Linker for activation of T-cells family member 1 (LAT), Homo sapiens [O43561]

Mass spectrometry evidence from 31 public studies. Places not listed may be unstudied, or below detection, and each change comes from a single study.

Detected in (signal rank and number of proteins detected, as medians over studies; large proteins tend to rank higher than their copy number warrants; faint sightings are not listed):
platelets; no. 830 of 3100 (3 studies, 740 to 1000)
blood platelets; no. 1300 of 3200 (3 studies, 1000 to 2200)
T cells; no. 2100 of 3700 (3 studies, 2000 to 3200)
CD3+ T cells; no. 2100 of 3100 (1 study)
HEL cells; no. 2800 of 5500 (1 study)
CD4+ T cells; no. 3400 of 7700 (3 studies, 1800 to 4200)
HEL92.1.7 cells; no. 3200 of 5800 (1 study)
peripheral blood mononuclear cells; no. 3500 of 6600 (1 study)
CD4+CCR6- T cells; no. 3400 of 5000 (1 study)
T-ALL cells; no. 4800 of 7500 (1 study)
Jurkat cells; no. 5500 of 8400 (3 studies, 2800 to 5700)

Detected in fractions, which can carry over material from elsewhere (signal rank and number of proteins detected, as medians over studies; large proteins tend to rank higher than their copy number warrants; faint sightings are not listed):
Jurkat cells, SMA-resistant membranes; no. 160 of 1500 (1 study)

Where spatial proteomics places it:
plasma membrane; U2OS cells

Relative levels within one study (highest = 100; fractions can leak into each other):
COG-LL-317 cells 100, P12-ICHIKAWA cells 95, CCRF-HSB-2 cells 90, MOLT-16 cells 83, down to Kasumi-10 cells 9

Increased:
TGS1 knockdown vs control shRNA, in human acute myeloid leukaemia cells: 1.9x (n=3)
Torin plus ATR inhibitor vs Torin alone, in cultured human cells (FamC set): 1.3x (n=4)
activation for 6 h vs unstimulated, in human Jurkat T cells: 2x (n=3)

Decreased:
triciribine (6 h) vs DMSO (6 h), in human ALL-SIL T-cell acute lymphoblastic leukemia cells: 1.3x (n=4)

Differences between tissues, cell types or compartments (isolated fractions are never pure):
30,000 g pellet vs 10,000 g pellet, in extracellular vesicles from conditioned medium of human Jurkat cells: 1.8x higher (n=3)
100,000 g pellet vs 10,000 g pellet, in extracellular vesicles from conditioned medium of human Jurkat cells: 3.4x higher (n=3)

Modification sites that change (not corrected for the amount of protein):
S101 phosphorylation (O43561): activation for 6 h vs unstimulated, in human Jurkat T cells: 1.8x higher (n=3)
S101 phosphorylation (O43561): activation for 18 h vs unstimulated, in human Jurkat T cells: 1.8x higher (n=3)
S213 phosphorylation (O43561): CRP-XL (10 µg/ml, 5 min) vs resting, in washed blood platelets from healthy adult volunteers: 1.4x lower (n=5)
S224 phosphorylation (O43561): activation for 18 h vs unstimulated, in human Jurkat T cells: 1.5x higher (n=3)
S40 phosphorylation (O43561): CRP-XL (10 µg/ml, 5 min) vs resting, in washed blood platelets from healthy adult volunteers: 1.4x lower (n=5)
S40 phosphorylation (O43561): MRTX1257 (72 h) vs DMSO, in human SW837 colorectal cancer cells: 1.3x lower (n=4)
S41 phosphorylation (O43561): SCF (30 min) vs untreated, in human skin-derived mast cells cultured from skin: quantified only in SCF 30 min (n=3)
S41 phosphorylation (O43561): SCF (30 min) vs untreated, in human skin-derived mast cells cultured from foreskin tissue: quantified only in SCF 30 min (n=3)
S43 phosphorylation (O43561): SCF (8 min) vs untreated, in human skin-derived mast cells cultured from skin: 1.5x lower (n=3)
S43 phosphorylation (O43561): SCF (30 min) vs untreated, in human skin-derived mast cells cultured from skin: 1.9x lower (n=3)
S43 phosphorylation (O43561): SCF (8 min) vs untreated, in human skin-derived mast cells cultured from foreskin tissue: 1.5x lower (n=3)
S43 phosphorylation (O43561): SCF (30 min) vs untreated, in human skin-derived mast cells cultured from foreskin tissue: 1.9x lower (n=3)
S84 phosphorylation (O43561): CRP-XL (10 µg/ml, 5 min) vs resting, in washed blood platelets from healthy adult volunteers: 2.1x lower (n=5)
S84 phosphorylation (O43561): activation for 18 h vs unstimulated, in human Jurkat T cells: 1.9x higher (n=3)
S84 phosphorylation (O43561): SCF (8 min) vs untreated, in human skin-derived mast cells cultured from skin: 1.6x lower (n=3)
S84 phosphorylation (O43561): SCF (30 min) vs untreated, in human skin-derived mast cells cultured from skin: 1.8x lower (n=3)
S84 phosphorylation (O43561): SCF (8 min) vs untreated, in human skin-derived mast cells cultured from foreskin tissue: 1.6x lower (n=3)
S84 phosphorylation (O43561): SCF (30 min) vs untreated, in human skin-derived mast cells cultured from foreskin tissue: 1.8x lower (n=3)
Y220 phosphorylation (O43561): CRP-XL (10 µg/ml, 5 min) vs resting, in washed blood platelets from healthy adult volunteers: 20x higher (n=5)
Y255 phosphotyrosine (O43561): CRP-XL (10 µg/ml, 5 min) vs resting, in washed blood platelets from healthy adult volunteers: 12x higher (n=5)
Y45 phosphotyrosine (O43561): CRP-XL (10 µg/ml, 5 min) vs resting, in washed blood platelets from healthy adult volunteers: 4x higher (n=5)